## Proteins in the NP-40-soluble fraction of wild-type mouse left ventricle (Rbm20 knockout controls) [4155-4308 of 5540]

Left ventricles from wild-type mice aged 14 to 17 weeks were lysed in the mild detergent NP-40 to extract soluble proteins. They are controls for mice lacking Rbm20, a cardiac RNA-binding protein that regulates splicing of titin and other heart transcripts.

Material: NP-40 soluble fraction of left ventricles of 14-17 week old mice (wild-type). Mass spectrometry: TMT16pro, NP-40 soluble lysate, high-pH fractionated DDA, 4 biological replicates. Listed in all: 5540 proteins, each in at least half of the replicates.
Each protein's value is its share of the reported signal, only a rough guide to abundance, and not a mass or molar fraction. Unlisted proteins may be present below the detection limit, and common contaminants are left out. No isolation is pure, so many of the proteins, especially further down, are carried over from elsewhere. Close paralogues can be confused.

• Exosc5	12 ppm
• Rpap1	12 ppm
• Pcif1	12 ppm
• Th	12 ppm
• Stard13	12 ppm
• Fbxl20	12 ppm
• Hras	12 ppm
• Gtpbp3	12 ppm
• Leng8	11 ppm
• Trappc5	11 ppm
• Akap8l	11 ppm
• Epb42	11 ppm
• Vezf1	11 ppm
• Dnajc28	11 ppm
• Mob1b	11 ppm
• Trappc4	11 ppm
• Slc12a2	11 ppm
• Phf11	11 ppm
• Cdh2	11 ppm
• Mrtfb	11 ppm
• Atp5mj	11 ppm
• Wdr59	11 ppm
• Erlec1	11 ppm
• Rps6kb2	11 ppm
• Gabarap	11 ppm
• Spats2	11 ppm
• Lsm12	11 ppm
• Ddx50	11 ppm
• Cxxc1	11 ppm
• Magoh	11 ppm
• Uevld	11 ppm
• Uck1	11 ppm
• Ergic1	11 ppm
• Mettl15	11 ppm
• Gtf2f1	11 ppm
• Tmem38b	11 ppm
• Alg11	11 ppm
• Kcmf1	11 ppm
• Mcm3	11 ppm
• Diablo	11 ppm
• Pycr2	11 ppm
• Peak1	11 ppm
• Ttc1	11 ppm
• Wdr47	11 ppm
• Map3k3	11 ppm
• C1qc	11 ppm
• Npr2	11 ppm
• Hecw2	11 ppm
• Riok2	11 ppm
• Hykk	11 ppm
• Wbp2	11 ppm
• Ca8	11 ppm
• Agap1	11 ppm
• Cd59a	11 ppm
• Gtf2f2	11 ppm
• Fam114a1	11 ppm
• Tsc1	11 ppm
• Lsmem2	11 ppm
• Prcp	11 ppm
• Ubl4a	11 ppm
• Srm	11 ppm
• Elp6	11 ppm
• Amy2a5	11 ppm
• Ppp4r1	11 ppm
• Gdpgp1	11 ppm
• Prmt7	11 ppm
• Adam9	11 ppm
• Adam17	11 ppm
• H2az1	11 ppm
• Dpf3	11 ppm
• Mvb12b	11 ppm
• Atpsckmt	11 ppm
• Plcl1	11 ppm
• Fitm2	11 ppm
• Irf2bp1	11 ppm
• Gtf3c5	11 ppm
• Tgoln1	11 ppm
• Stat5a	11 ppm
• Rnf25	11 ppm
• Q8R3Y5 (Uncharacterized protein C19orf47 homolog)	11 ppm
• Pvr	11 ppm
• Champ1	11 ppm
• Nmd3	11 ppm
• Babam1	11 ppm
• Tmod1	11 ppm
• Ldlr	11 ppm
• Atp6v1h	11 ppm
• Pfdn2	11 ppm
• Hsdl1	11 ppm
• Pdf	11 ppm
• Rcan1	11 ppm
• Papss1	11 ppm
• Serpina6	11 ppm
• Atp6v0d1	11 ppm
• Gas2	11 ppm
• Slc44a1	11 ppm
• Apbb1ip	11 ppm
• Abi3bp	11 ppm
• Renbp	11 ppm
• Trim16	11 ppm
• Fnbp4	11 ppm
• Foxk1	11 ppm
• Rmdn2	11 ppm
• Ints8	11 ppm
• Sestd1	11 ppm
• Lrrc14b	11 ppm
• Vav3	11 ppm
• Rbm3	11 ppm
• Mrpl43	11 ppm
• Rps6kb1	11 ppm
• Tfip11	10 ppm
• Gtf2e2	10 ppm
• Ubr7	10 ppm
• Pxk	10 ppm
• Wwp2	10 ppm
• Pex12	10 ppm
• Q91WD4 (UPF0415 protein C7orf25 homolog)	10 ppm
• Mtfmt	10 ppm
• Ctss	10 ppm
• Tysnd1	10 ppm
• Sephs2	10 ppm
• Med1	10 ppm
• Ncoa2	10 ppm
• Zbtb8os	10 ppm
• Mbd2	10 ppm
• Rpa2	10 ppm
• Clcn4	10 ppm
• Lrrc39	10 ppm
• Llgl1	10 ppm
• Htra1	10 ppm
• Polr2e	10 ppm
• Vbp1	10 ppm
• Mlkl	10 ppm
• Slc25a1	10 ppm
• Mst1	10 ppm
• Rwdd1	10 ppm
• Rbpj	10 ppm
• Fubp1	10 ppm
• Cpd	10 ppm
• Polr3b	10 ppm
• Nelfcd	10 ppm
• Col18a1	10 ppm
• Ap1s2	10 ppm
• Znf518a	10 ppm
• Atp13a1	10 ppm
• Exoc6b	10 ppm
• Pycr3	10 ppm
• Pi4kb	10 ppm
• Bpnt2	10 ppm
• Rfc1	10 ppm
• Mrpl20	10 ppm
• Capza1	10 ppm
• Ssh3	10 ppm
• Rrp1b	10 ppm